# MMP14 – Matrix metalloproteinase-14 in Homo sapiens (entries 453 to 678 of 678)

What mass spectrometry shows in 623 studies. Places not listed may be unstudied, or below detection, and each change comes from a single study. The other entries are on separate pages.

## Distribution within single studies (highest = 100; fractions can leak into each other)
• foreskin fibroblasts 100, induced pluripotent stem cells 25, embryoid bodies 21
• induced pluripotent stem cells 100, RKO cells 42, HT-29 cells 15
• foreskin fibroblasts 100, embryoid bodies 45, embryonic stem cells 38
• foreskin fibroblasts 100, embryoid bodies 66, embryonic stem cells 42
• RS4;11 cells cell surface 100, SUP-B15 cells cell surface 77, SEM cells cell surface 63, BV-173 cells cell surface 25, down to TOM-1 cells cell surface 1
• SK-MEL-3 cells 100, G-361 cells 51, RPMI-7951 cells 49, SK-MEL-1 cells 28, down to A375 cells 14
• TMD5 cells 100, SUP-B15 cells 70, SEM cells 49, Kasumi-10 cells 45, down to COG-LL-402h cells 3
• SU.86.86 cells 100, KYSE-270 cells 80, COR-L24 cells 62, TT cells 1
• foreskin fibroblasts 100, 2102Ep cells 17
• iPSC-derived endothelial cells 100, HUVEC 56, induced pluripotent stem cells 15
• fractions of trophectoderm stem cells: extracellular vesicles 100, nanovesicles 16, whole 4
• RPE1 cells 100, U2OS cells 32, HCT116 cells 6, HEK293T cells 2
• SK-MEL-147 cells 100, NCI-H2030 cells 61, SK-MEL-2 cells 50, A431 cells 42, down to BLM cells 15
• SW1990 cells 100, HPAC cells 9, PANC-1 cells 8, AsPC-1 cells 3, down to Panc 10.05 cells 1
• U2OS cells 100, GAMG cells 81, RKO cells 5, LNCaP cells 3, down to A549 cells 1
• CaOV3 cells 100, KURAMOCHI cells 63, ES-2 cells 61
• MDA-MB-231 cells 100, BT-549 cells 67, MCF10A cells 3

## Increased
• 6 Gy irradiation (48 h) vs untreated, in PBRM1 knockout cells, in human 1BR3-hTERT immortalized fibroblasts: 2.9-fold (n=2)
• gemcitabine (20 nM, 24 h) vs untreated, in human A375 melanoma cells: 1.7-fold (n=3)
• doxycycline-induced EWSR1-FLI1 knockdown vs untreated, in human A673 Ewing sarcoma cells with doxycycline-inducible EWSR1-FLI1 shRNA: 1.6-fold (n=3)
• TGS1 knockdown vs control shRNA, in human acute myeloid leukaemia cells: 1.6-fold (n=3)
• triple-negative breast tumor vs matched adjacent non-tumor tissue, in surgically resected breast tissue from patients with triple-negative breast cancer: 1.9-fold (n=9)
• BT-549 triple-negative breast cancer cells vs non-tumorigenic MCF-10A cells, in human BT-549 breast cancer cells vs human MCF-10A breast epithelial cells: 14-fold (n=9)
• TNFa-mix vs untreated, in human Caco-2 cells: 1.7-fold (n=6)
• 3 µM Compound X (18 h) vs DMSO vehicle, in primary human intrahepatic cholangiocytes grown in culture: 1.8-fold (n=3)
• colon tumour vs non-tumour mucosa, in extracellular vesicles isolated from the interstitium of human colon tissue: 3.1-fold (n=10)
• colorectal cancer vs adenoma, in colorectal carcinoma tissue vs colorectal adenoma tissue: 1.8-fold (n=30)
• 1% O2 vs 20% O2 for 7 days, in primary human coronary artery endothelial cells cultured for 7 days: 5.2-fold (n=5)
• conversion into adipocyte-like cells vs non-converted fibroblasts, in normal human dermal fibroblasts cultured in vitro: 1.5-fold (n=6)
• embryoid body differentiation vs undifferentiated stem cells, in embryoid bodies differentiated from human HS980 embryonic stem cells vs human HS980 embryonic stem cells: 1.5-fold (n=3)
• doxycycline-induced EWSR1-FLI1 knockdown vs untreated, in human EW-22 Ewing sarcoma cells with doxycycline-inducible EWSR1-FLI1 shRNA: 1.5-fold (n=3)
• doxycycline-induced EWSR1-ERG knockdown vs untreated, in human EW-3 Ewing sarcoma cells with doxycycline-inducible EWSR1-ERG shRNA: 2.1-fold (n=3)
• 5 µM clomiphene citrate (24 h) vs untreated, in secretome of human fallopian tube secretory epithelial cells expanded in culture from tubal tissue: 2.2-fold (n=3)
• chloroquine vs untreated, in human Hap1 cells: 2.2-fold (n=2)
• TGFB1 (10 ng/mL, 48 h) vs untreated, in human HCCLM3 hepatocellular carcinoma cells: 2.5-fold (n=3)
• HNF4A DNA-binding domain deletion vs wild type, at day 9, in hepatic progenitor cells (day 9 of differentiation) derived from human embryonic stem cells: 1.7-fold (n=4)
• JMJD5 knockout vs wild type, in human HepG2 cells: 1.7-fold (n=3)
• PRMT6 knockout vs wild type, in human HepG2 cells: 1.6-fold (n=3)
• MG132 (from 2 h after infection) vs no MG132, in vaccinia virus infection at 12 h, in human HFFF-TERT fibroblasts: 1.8-fold (n=3)
• Torin2 (24 h) vs DMSO, in human HMC3 microglial cells: 1.5-fold (n=3)
• RSL3 vs vehicle (DMSO), in human HT-1080 fibrosarcoma cells: 1.6-fold (n=3)
• PHD2 and GSTP1 double knockout vs control, in human HT29 colorectal cancer cells: 2.1-fold (n=3)
• 10 mM FAC vs untreated, in human Huh7 hepatoma cells: 1.8-fold (n=4)
• 10 mM FAC with copper vs untreated, in human Huh7 hepatoma cells: 1.7-fold (n=4)
• serum starvation (0.01% FBS, 1 day) vs complete medium, in proliferative early-passage human IMR90 lung fibroblasts: 1.7-fold (n=3)
• hydrogen peroxide (2 h, lysed 24 h later) vs untreated, in proliferative early-passage human IMR90 lung fibroblasts: 1.5-fold (n=3)
• induced hepatocytes vs iPSCs, both control, in induced hepatocytes differentiated from human iPSCs in culture vs human induced pluripotent stem cells: 1.7-fold (n=5)
• iPSC-derived endothelial cells (day 21) vs undifferentiated iPSCs, in human iPSC-derived endothelial cells vs human induced pluripotent stem cells: 6.7-fold (n=3)
• day 17 of differentiation vs day 0, in human induced pluripotent stem cells differentiated into keratinocytes in culture: 2.5-fold (n=5)
• day 7 of neuronal differentiation vs undifferentiated iPSCs, in human KOLF2.1J iPSCs differentiated into neurons in culture: 3-fold (n=5)
• day 7 of differentiation vs day 0 iPSCs, in human Ff-I01 iPSCs differentiated into hepatocyte-like cells in 2D culture: 2-fold (n=3)
• day 9 of differentiation vs day 0 iPSCs, in human Ff-I01 iPSCs differentiated into hepatocyte-like cells in 2D culture: 2.2-fold (n=3)
• day 11 of differentiation vs day 0 iPSCs, in human Ff-I01 iPSCs differentiated into hepatocyte-like cells in 2D culture: 3.5-fold (n=3)
• day 13 of differentiation vs day 0 iPSCs, in human Ff-I01 iPSCs differentiated into hepatocyte-like cells in 2D culture: 4.3-fold (n=3); this study has 2 more such comparisons
• pitavastatin (24 h) vs DMSO, in BRAF-inhibitor resistant cells, in human K029A melanoma cells: 1.6-fold (n=3)
• TGF-β1 (24 h) vs untreated, in culture medium of human kidney PDGFRβ+ mesenchymal cells: 2.3-fold (n=3)
• TGF-β1 (48 h) vs untreated, in culture medium of human kidney PDGFRβ+ mesenchymal cells: 2.3-fold (n=3)
• TGF-β1 (72 h) vs untreated, in culture medium of human kidney PDGFRβ+ mesenchymal cells: 3.5-fold (n=3)
• TGF-β1 (96 h) vs untreated, in culture medium of human kidney PDGFRβ+ mesenchymal cells: 2.1-fold (n=3)
• lung tumor vs normal tumor-adjacent tissue, in lung tissue of non-small cell lung cancer patients: 2-fold (n=25)
• CL1-5 cell line vs CL1-0 cell line, in membrane proteins from human lung adenocarcinoma cell lines: quantified only in CL1-5 (n=3)
• squamous cell carcinoma vs adenocarcinoma, in early-stage non-small cell lung cancer tumours: 1.3-fold (n=32)
• TGF-β1 vs untreated, in human LX-2 hepatic stellate cell line lysates: 2.2-fold (n=6)
• PLXNB2 siRNA knockdown vs control siRNA, both as clusters, in human MDA-MB-231 breast cancer cells: 2.7-fold (n=3)
• cisplatin-resistant vs cisplatin-sensitive, in human MDA-MB-231 triple-negative breast cancer cells: 1.9-fold (n=3)
• cisplatin-resistant vs cisplatin-sensitive, in human MDA-MB-231 triple-negative breast cancer cells: 2.3-fold (n=3)
• NEDD4 siRNA knockdown vs control siRNA, in human MDA-MB-231 breast cancer cells: 1.5-fold (n=3)
• palbociclib (7 days) vs DMSO, in serum-containing medium, in human MDA-MB-231 breast cancer cells: 3.1-fold (n=2)
• palbociclib (7 days) vs DMSO, serum-free medium for the last 24 h, in human MDA-MB-231 breast cancer cells: 1.6-fold (n=3)
• MDA-MB-231 triple-negative breast cancer cells vs non-tumorigenic MCF-10A cells, in human MDA-MB-231 breast cancer cells vs human MCF-10A breast epithelial cells: 20-fold (n=9)
• radioresistant vs parental (radiosensitive), in human MDA-MB-231 triple-negative breast cancer cells: 1.7-fold (n=3)
• CPYPP (10 µM, 24 h) vs untreated, in human MDA-MB-435 cells: 1.7-fold (n=2)
• formalin-fixed paraffin-embedded vs fresh frozen preservation, in WHO grade I meningioma tumour tissue from patients: 1.7-fold (n=8)
• doxycycline-induced EWSR1-FLI1 knockdown vs untreated, in human MHH-ES-1 Ewing sarcoma cells with doxycycline-inducible EWSR1-FLI1 shRNA: 2.3-fold (n=3)
• PMA (96 h) vs untreated, in human MO3.13 oligodendroglial cell line: 1.5-fold (n=3)
• PMA vs untreated, in human MO3.13 oligodendroglial cell line: 1.6-fold (n=3)
• M1 polarization (LPS + IFN-gamma) vs M2 polarization (IL-4 + IL-13), in in vitro polarized macrophages derived from blood monocytes of healthy donors: 1.8-fold (n=3)
• extracellular ORF8 (12 h) vs mock, in human monocyte-derived M0 macrophages differentiated in culture with M-CSF: 1.6-fold (n=3)
• extracellular ORF8 (48 h) vs mock, in human monocyte-derived M0 macrophages differentiated in culture with M-CSF: 1.5-fold (n=3)
• doxycycline-induced CDS2 knockout vs DMSO vehicle, in human MP41 uveal melanoma cells expressing Cas9 with a doxycycline-inducible CDS2 sgRNA: 1.3-fold (n=3)
• IGF1 supplementation vs none, day 7 of differentiation, in primary human myotubes differentiated in culture from skeletal muscle myoblasts in serum-free medium: 2.7-fold (n=4)
• IGF1 supplementation vs none, day 8 of differentiation, in primary human myotubes differentiated in culture from skeletal muscle myoblasts in serum-free medium: 1.9-fold (n=4)
• TGF-beta (24 h) vs unstimulated, in human NCI-H1975 lung carcinoma cells: quantified only in H1975 TGF-beta (n=3)
• doxycycline-induced CDS2 knockout vs DMSO vehicle, in human OMM2.5 uveal melanoma cells expressing Cas9 with a doxycycline-inducible CDS2 sgRNA: 1.5-fold (n=3)
• RMC-7977 (168 h) vs DMSO, in human PANC-1 pancreatic cancer cells: 2.8-fold (n=3)
• compound T (48 h) vs DMSO, in human PC3 cells: 2.4-fold (n=3)
• 7 days after wounding vs 1 day after wounding, in full-thickness skin biopsies from leg wounds of healthy older adults: 1.4-fold (n=14)
• CDS2 knockout vs control sgRNA, in human SK-MEL-2 melanoma cells: 2-fold (n=4)
• MZ1-resistant vs parental, in human SUM159 breast cancer cells: 2-fold (n=4)
• hypoxia vs normoxia, both at pH 7.4, in human SW1222 colorectal cancer cells: 1.7-fold (n=3)
• hypoxia vs normoxia, both at pH 6.4, in human SW1222 colorectal cancer cells: 3.3-fold (n=3)
• acidic pH 6.4 vs pH 7.4, both in hypoxia, in human SW1222 colorectal cancer cells: 2.4-fold (n=3)
• PMA (24 h) vs untreated, in human wild-type THP-1 cells: 2.5-fold (n=4)
• 40 nM bis-HTE-dd-cGAMP for 18 h vs untreated, in human THP-1 monocytic cells: 2.2-fold (n=4)
• PMA-differentiated M0 macrophages vs undifferentiated THP-1 monocytes, in PMA-differentiated human THP-1 macrophages vs human THP-1 cells: 5.8-fold (n=3)
• chloroquine vs untreated, in small extracellular vesicles from human triple-negative breast cancer cells: 1.4-fold (n=3)
• temozolomide for 3 days vs untreated, in human U251 glioblastoma cells under continuous temozolomide treatment: 1.8-fold (n=5)
• temozolomide for 6 days vs untreated, in human U251 glioblastoma cells under continuous temozolomide treatment: 1.7-fold (n=5)
• laminar shear stress vs static, in human umbilical vein endothelial cells (HUVEC) cultured under flow or static conditions: 2-fold (n=4)
• TBXT-inhibiting DARPin D4 vs control DARPin E3_5, both with non-targeting sgRNA, in human UM-Chor1 chordoma cells expressing Cas9: 1.6-fold (n=3)
• miR-141 overexpression vs scrambled control, in human WPMY-1 prostate stromal cells: 1.9-fold (n=3)

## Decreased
• 22Rv1 prostate cancer cells vs benign RWPE-1 cells, both in MEM, in human 22Rv1 prostate cancer cells vs human RWPE-1 benign prostate epithelial cells: quantified only in RWPE-1 MEM (n=3)
• myelomeningocele vs healthy fetuses, in amniotic fluid supernatant from human fetal pregnancies: 1.6-fold (n=18)
• SARS-CoV-2 infection vs mock, in primary human brain astrocytes cultured from healthy cortical tissue: 1.7-fold (n=3)
• HIV-1 and SARS-CoV-2 co-infection vs mock, in primary human brain astrocytes cultured from healthy cortical tissue: 1.7-fold (n=3)
• interferon gamma vs untreated, in cultured human brain endothelial cells: 1.6-fold (n=3)
• DZNep vs vehicle, SARS-CoV infected, in primary normal human bronchial epithelial cells (NHBE) grown in culture: 1.6-fold (n=6)
• STBD1 siRNA knockdown vs control siRNA, in human clear cell renal cell carcinoma (ccRCC) cell line cells: 1.5-fold (n=3)
• cortical organoids (IDMA medium) vs undifferentiated iPSCs, in 10-week cortical organoids differentiated from human induced pluripotent stem cells vs human induced pluripotent stem cells (UCLiOO017-A-1 line): 11-fold (n=3)
• cortical organoids (BrainPhys medium) vs undifferentiated iPSCs, in 10-week cortical organoids differentiated from human induced pluripotent stem cells vs human induced pluripotent stem cells (UCLiOO017-A-1 line): 7.8-fold (n=3)
• covalent PIN1 inhibitor CL74 vs DMSO, in cultured human cells: 1.4-fold (n=2)
• 30 days of differentiation vs undifferentiated stem cells, in human neocortex-derived neuroepithelial stem cell cultures: 4.2-fold (n=3)
• 120 days of differentiation vs undifferentiated stem cells, in human neocortex-derived neuroepithelial stem cell cultures: 1.6-fold (n=2)
• rosiglitazone vs solvent control, in adipocytes differentiated in culture from stromal vascular fraction cells of human subcutaneous adipose tissue: 2-fold (n=7)
• HSV-1 RF (3 h) vs mock, in nuclear fraction of primary human foreskin fibroblasts: 1.8-fold (n=3)
• 5 µM FRB56 vs untreated, in patient-derived GNS166 glioma stem cells cultured as adherent neural stem cell cultures: quantified only in Control (n=4)
• BRG1 knockout after 8 months vs early time point, in human HCT116 colorectal cancer cells: 1.6-fold (n=2)
• monkeypox virus infection (24 h) vs mock infection (24 h), in human HFF-1 foreskin fibroblast cells: 1.8-fold (n=5)
• vaccinia virus 12 h vs 18 h mock, in human HFFF-TERT fibroblasts: 1.3-fold (n=3)
• vaccinia virus 18 h vs 18 h mock, in human HFFF-TERT fibroblasts: 1.7-fold (n=3)
• vaccinia virus infection (18 h) vs mock, in human HFFF-TERT fibroblasts, cell-surface glycoprotein enrichment: 2-fold (n=2)
• MVA infection (8 h) vs mock-infected, in human HFFF-TERT telomerase-immortalised foreskin fibroblasts: 1.6-fold (n=2)
• MVA infection (12 h) vs mock-infected, in human HFFF-TERT telomerase-immortalised foreskin fibroblasts: 1.9-fold (n=2)
• MVA infection (18 h) vs mock-infected, in human HFFF-TERT telomerase-immortalised foreskin fibroblasts: 1.8-fold (n=2)
• MVA infection with cytosine arabinoside (18 h) vs mock-infected, in human HFFF-TERT telomerase-immortalised foreskin fibroblasts: 1.5-fold (n=2)
• narciclasine (24 h) vs DMSO, in human HMC3 microglial cells: 1.7-fold (n=3)
• NCGC-6782 (1 µM, 24 h) vs DMSO, in human HT-1080 cells: 1.6-fold (n=4)
• interferon gamma vs untreated, in cultured human umbilical vein endothelial cells: 1.5-fold (n=3)
• Inflachromene (5 days) vs untreated, in proliferative early-passage human IMR90 lung fibroblasts: 1.7-fold (n=3)
• DMAG-17 (3 days) vs untreated, in proliferative early-passage human IMR90 lung fibroblasts: 1.6-fold (n=3)
• Ngn2-induced neurons (18 days) vs hiPSCs, in human hiPSC-derived Ngn2-induced neurons vs human hiPSCs: 11-fold (n=2)
• day 1 vs day 0 of neuronal differentiation, in H9 human embryonic stem cells differentiating into induced neurons by NGN2 induction: 2.2-fold (n=2)
• day 2 vs day 0 of neuronal differentiation, in H9 human embryonic stem cells differentiating into induced neurons by NGN2 induction: 2.8-fold (n=2)
• day 4 vs day 0 of neuronal differentiation, in H9 human embryonic stem cells differentiating into induced neurons by NGN2 induction: 2.5-fold (n=2)
• day 6 vs day 0 of neuronal differentiation, in H9 human embryonic stem cells differentiating into induced neurons by NGN2 induction: 2.4-fold (n=2); this study has 3 more such comparisons
• day 7 of neuronal induction vs undifferentiated iPSCs, in human iPSC-derived cells carrying doxycycline-inducible NGN2, cultured feeder-free: 8-fold (n=3)
• day 14 of neuronal induction vs undifferentiated iPSCs, in human iPSC-derived cells carrying doxycycline-inducible NGN2, cultured feeder-free: 9-fold (n=3)
• iPSC 201B7 vs parental dermal fibroblasts, in human induced pluripotent stem cells 201B7 vs human dermal fibroblasts HDF1388 in culture: 3.1-fold (n=3)
• day 28 of neuronal differentiation vs undifferentiated iPSCs, in human KOLF2.1J iPSCs differentiated into neurons in culture: quantified only in day 0 (n=5)
• chronic BRAF-inhibitor resistant vs parental, both DMSO-treated, in human K029A melanoma cells: 3.3-fold (n=3)
• pitavastatin plus GGPP vs pitavastatin alone, in BRAF-inhibitor resistant cells, in human K029A melanoma cells: 1.7-fold (n=3)
• differentiation day 1 (24 h) vs proliferating myoblasts (day -1), in immortalized human KM155C25 skeletal muscle satellite cells: 1.4-fold (n=3)
• differentiation day 2 (48 h) vs proliferating myoblasts (day -1), in immortalized human KM155C25 skeletal muscle satellite cells: 1.8-fold (n=3)
• differentiation day 3 (72 h) vs proliferating myoblasts (day -1), in immortalized human KM155C25 skeletal muscle satellite cells: 1.5-fold (n=3)
• LNCaP prostate cancer cells vs benign RWPE-1 cells, both in MEM, in human LNCaP prostate cancer cells vs human RWPE-1 benign prostate epithelial cells: 4.1-fold (n=3)
• Melbourne Medium vs conventional DMEM, both in 2D culture, in human MDA-MB-231 breast cancer cells: 3.2-fold (n=4)
• actinomycin D (18 h) vs untreated, in human MDA-MB-231 breast cancer cells: 3.8-fold (n=5)
• CX-5461 (18 h) vs untreated, in human MDA-MB-231 breast cancer cells: 1.6-fold (n=5)
• BMH-21 (18 h) vs untreated, in human MDA-MB-231 breast cancer cells: 1.6-fold (n=5)
• 100 nM crenolanib vs DMSO control, in human MOLM-14 acute myeloid leukemia cells: 1.6-fold (n=3)
• crenolanib plus HPI-1 combination vs DMSO control, in human MOLM-14 acute myeloid leukemia cells: 1.4-fold (n=3)
• 100 nM crenolanib vs DMSO control, in extracellular vesicles secreted by human MOLM-14 acute myeloid leukemia cells: 1.7-fold (n=3)
• 10 nM crenolanib plus 50 nM HPI-1 vs DMSO control, in extracellular vesicles secreted by human MOLM-14 acute myeloid leukemia cells: 1.4-fold (n=3)
• day 10 vs day 1 of differentiation, without IGF1, in primary human myotubes differentiated in culture from skeletal muscle myoblasts in serum-free medium: 2.9-fold (n=4)
• day 59 duct-like organoids vs day 13 pancreatic progenitors, in pancreatic cells differentiated in vitro from human embryonic stem cell line HUES8: 1.5-fold (n=3)
• crenolanib vs PDGFB, in conditioned medium of human pancreatic stellate cells: 1.8-fold (n=3)
• 5 uM brequinar (7 days) vs DMSO, in human PaTu-8902 pancreatic cancer cells: 1.4-fold (n=3)
• long-term zinc treatment vs untreated, in human PC-3 prostate cancer cells: 2.7-fold (n=3)
• PC3 prostate cancer cells vs benign RWPE-1 cells, both in MEM, in human PC3 prostate cancer cells vs human RWPE-1 benign prostate epithelial cells: 3-fold (n=3)
• day 8 vs day 0 of neuronal induction, 2D culture, in human ReNcell neural stem cells differentiated into neurons: 1.6-fold (n=2)
• day 18 vs day 0 of neuronal induction, 2D culture, in human ReNcell neural stem cells differentiated into neurons: 1.5-fold (n=2)
• day 3 vs day 0 of neuronal induction, 3D culture, in human ReNcell neural stem cells differentiated into neurons: 1.8-fold (n=2)
• day 8 vs day 0 of neuronal induction, 3D culture, in human ReNcell neural stem cells differentiated into neurons: 1.9-fold (n=2)
• day 18 vs day 0 of neuronal induction, 3D culture, in human ReNcell neural stem cells differentiated into neurons: 1.9-fold (n=2)
• miR-143 mimic vs scrambled control miRNA, in primary human retinal endothelial cells: 2-fold (n=4)
• 12 h after enzymatic dissociation vs undissociated monolayer, in human induced pluripotent stem cell-derived retinal pigment epithelium monolayers: 1.6-fold (n=3)
• 48 h after enzymatic dissociation vs undissociated monolayer, in human induced pluripotent stem cell-derived retinal pigment epithelium monolayers: 1.4-fold (n=3)
• rosiglitazone vs DMSO (4 days), in in vitro differentiated human SGBS adipocytes: 1.5-fold (n=4)
• rosiglitazone vs DMSO (8 days), in in vitro differentiated human SGBS adipocytes: 1.7-fold (n=3)
• 10 µM TCBPS vs DMSO (8 days), in in vitro differentiated human SGBS adipocytes: 1.7-fold (n=4)
• leiomyosarcoma vs undifferentiated pleomorphic sarcoma, in formalin-fixed paraffin-embedded soft tissue sarcoma tumours from patients: 1.7-fold (n=10)
• MVA infection with cytosine arabinoside (12 h) vs mock-infected (12 h), in PMA-differentiated human THP-1 macrophages: 1.4-fold (n=2)
• temozolomide for 21 days vs untreated, in human U251 glioblastoma cells under continuous temozolomide treatment: 1.6-fold (n=5)
• 32 °C vs 37 °C in non-silencing control cells, in human U-2 OS osteosarcoma cells: 1.6-fold (n=4)
• 32 °C vs 37 °C in CPSF6 knockdown cells, in human U-2 OS osteosarcoma cells: 1.6-fold (n=4)
• TA shRNA knockdown vs wild type (10 days), in human WaGa Merkel cell carcinoma cells: 1.5-fold (n=3)

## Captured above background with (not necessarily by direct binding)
• TMEM192-HA Lyso-IP of wild type cells vs cells without HA tag, in anti-HA Lyso-IP from human ARPE19 cells: 2.5-fold (n=4)
• biotin-labelled surface pull-down vs no-biotin control, in surface-biotinylated proteins from immortalized human astrocyte cell line: quantified only in Astro biotin (n=3)
• anti-PD-L1 proximity biotinylation pull-down vs IgG1 isotype control, in streptavidin pull-downs of surface proximity-biotinylated proteins from human BLM melanoma cells: 4.1-fold (n=3)
• StcE E447D pull-down vs unenriched lysate, in StcE E447D mucin pull-downs from human Capan-2 pancreatic cancer cell lysate vs human Capan-2 pancreatic cancer cell lysate: 47-fold (n=3)
• CD47 pull-down vs control vector, in anti-HA pull-downs from human glioblastoma cells: quantified only in CD47 full length (n=3)
• wild-type envelope pull-down vs control pull-down, in anti-FLAG pull-downs from human HaCaT keratinocytes expressing FLAG-tagged dengue virus envelope protein: 6.6-fold (n=3)
• E273T envelope pull-down vs control pull-down, in anti-FLAG pull-downs from human HaCaT keratinocytes expressing FLAG-tagged dengue virus envelope protein: 11-fold (n=3)
• biotinylated glycoproteins vs non-biotinylated background, TECPR2 mutant cells, in cell surface of human 293T cells: 320-fold (n=4)
• wild-type envelope pull-down vs control pull-down, in anti-FLAG pull-downs from human Huh7 cells expressing FLAG-tagged dengue virus envelope protein: 27-fold (n=3)
• E273T envelope pull-down vs control pull-down, in anti-FLAG pull-downs from human Huh7 cells expressing FLAG-tagged dengue virus envelope protein: 25-fold (n=3)
• mEGFP-SEC22B pull-down vs mEGFP alone pull-down, in GFP-Trap pull-downs from lentivirally transduced human HUVECs: 9.4-fold (n=3)
• galectin-9 IP vs isotype IgG IP, in anti-galectin-9 immunoprecipitates from human monocyte-derived dendritic cells vs anti-IgG isotype control immunoprecipitates from human monocyte-derived dendritic cells: quantified only in Gal9 IP (n=3)
• 3D spheres enriched for cancer stem cells vs adherent 2D culture, in primary high-grade serous ovarian cancer cells derived from patient ascites and cultured ex vivo: 1.9-fold (n=10)
• biotin-labelled surface pull-down vs no-biotin control, in surface-biotinylated proteins from human U-87 MG glioblastoma cells: 100-fold (n=3)
• surface-biotinylated capture vs control capture, normoxia, in streptavidin pull-downs from human U87MG glioma cells: 15-fold (n=3)
• surface-biotinylated capture vs control capture, hypoxia, in streptavidin pull-downs from human U87MG glioma cells: 6.7-fold (n=3)
• endocytosed biotinylated capture vs control capture, normoxia, in streptavidin pull-downs from human U87MG glioma cells: 7.5-fold (n=3)
• endocytosed biotinylated capture vs control capture, hypoxia, in streptavidin pull-downs from human U87MG glioma cells: 3.5-fold (n=3)

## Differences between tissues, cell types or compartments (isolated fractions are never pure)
• embryonal carcinoma cells vs foreskin fibroblasts, in Homo sapiens: 4.9-fold lower (n=3)
• primary adipocytes vs stromal vascular fraction, in Homo sapiens: 3-fold lower (n=7)
• CAF secretome vs colorectal cancer cell secretome, in Homo sapiens culture medium: 2.1-fold higher (n=9)
• P1 subpopulation vs unfractionated bulk sEVs, in Homo sapiens cardiac progenitor cells extracellular vesicles: 2.2-fold higher (n=4)
• P1 vs P2 subpopulation, in small extracellular vesicles from human cardiac progenitor cell cultures, SEC-separated: 1.7-fold higher (n=4)
• P3 vs P2 subpopulation, in small extracellular vesicles from human cardiac progenitor cell cultures, SEC-separated: 2.1-fold lower (n=4)
• cultured fibroblasts vs cultured keratinocytes, in Homo sapiens: 2.2-fold higher (n=5)
• embryonic stem cells vs foreskin fibroblasts, in Homo sapiens: quantified only in Fibroblasts (n=3)
• fibroblasts vs embryonic stem cells, in Homo sapiens: 2.4-fold higher (n=3)
• fibroblasts vs iPSCs, in Homo sapiens: 3.7-fold higher (n=3)
• foreskin fibroblasts vs H9 embryonic stem cells, in Homo sapiens: 2.6-fold higher (n=3)
• foreskin fibroblasts vs HS980 embryonic stem cells, in Homo sapiens: 2.4-fold higher (n=3)
• plasma membrane vs crude membrane in HBMEC/ciB cells, in Homo sapiens HBMEC/ciB cells: 1.7-fold higher (n=3)
• HBMEC/ciB vs hCMEC/D3 plasma membrane, in Homo sapiens plasma membrane: 1.6-fold higher (n=3)
• plasma membrane vs crude membrane in hCMEC/D3 cells, in Homo sapiens hCMEC/D3 cells: 1.6-fold higher (n=3)
• immortalized HCMEC/D3 cells vs primary HBMVEC, in Homo sapiens: 2.7-fold lower (n=3)
• HepG2 cells vs PH5CH hepatocytes, in Homo sapiens: 2.2-fold lower (n=3)
• HLE cells vs PH5CH hepatocytes, in Homo sapiens: 1000-fold lower (n=3)
• HT-29 cells vs iPSCs, in Homo sapiens: 6.2-fold lower (n=3)
• HUVECs vs iPSCs, in Homo sapiens: 3.6-fold higher (n=3)
• hiPS cells vs HEK293 cells, both carrying inducible KRAB-dCas9, in Homo sapiens: 19-fold higher (n=3)
• KURAMOCHI vs OVSAHO cells, in Homo sapiens: quantified only in KURAMOCHI (n=6)
• KURAMOCHI vs NIHOVCAR3 cells, in Homo sapiens: quantified only in KURAMOCHI (n=6)
• KURAMOCHI vs CAOV3 cells, in Homo sapiens: 1.6-fold lower (n=6)
• RKO cells vs iPSCs, in Homo sapiens: 2.3-fold lower (n=3)
• RS4;11 B-ALL cells vs EBV B lymphoblastoid cells, in Homo sapiens cell surface: quantified only in RS4;11 (n=3)
• SCC-25 cells vs HSC-6 cells, in Homo sapiens: 3.7-fold higher (n=3)
• subacromial bursa vs supraspinatus tendon, in Homo sapiens: 2.1-fold lower (n=7)
• fibroblast-like synoviocytes vs mesenchymal stromal cells, in Homo sapiens: 1.7-fold lower (n=5)
• extruded nanovesicles vs whole cell lysate, in Homo sapiens trophectoderm stem cells: 3.4-fold higher (n=5)
• extracellular vesicles vs whole cell lysate, in Homo sapiens trophectoderm stem cells: 26-fold higher (n=6)

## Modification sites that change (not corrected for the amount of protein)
• S2 phosphorylation (P50281): MRTX1257 (72 h) vs DMSO, in human SW837 colorectal cancer cells: 2.4-fold higher (n=4)